== Quinolinate synthase (nadA), Cupriavidus necator [Q0K7A8] ==

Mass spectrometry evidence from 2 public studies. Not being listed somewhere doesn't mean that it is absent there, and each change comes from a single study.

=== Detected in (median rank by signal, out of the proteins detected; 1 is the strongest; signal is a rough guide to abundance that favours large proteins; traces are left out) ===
cultured cells  #920 of 3100 (2 studies, 740 to 1100)

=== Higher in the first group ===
dilution rate 0.25 per h vs 0.05 per h, both fructose-limited [Cupriavidus necator H16 cells from substrate-limited chemostats]: 2.2-fold (n=4)

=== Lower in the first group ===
5% CO2 vs 0.05% CO2 [Cupriavidus necator H16 strain 2071 autotrophic cultures]: 1.6-fold (n=3)